== Sus scrofa CLIC6 (Chloride intracellular channel protein) [A0A287AN23] ==

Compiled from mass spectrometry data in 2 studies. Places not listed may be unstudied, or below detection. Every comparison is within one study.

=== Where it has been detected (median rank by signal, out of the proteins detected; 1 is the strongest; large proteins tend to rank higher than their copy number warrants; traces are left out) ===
- stomach fundus | rank 770 of 2400 (1 study)

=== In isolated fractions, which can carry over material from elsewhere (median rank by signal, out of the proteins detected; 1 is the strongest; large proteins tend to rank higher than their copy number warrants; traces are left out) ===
- gastric parietal cells, tubulovesicles | rank 160 of 2400 (1 study)
- gastric parietal cells, stimulation-associated vesicles | rank 180 of 2400 (1 study)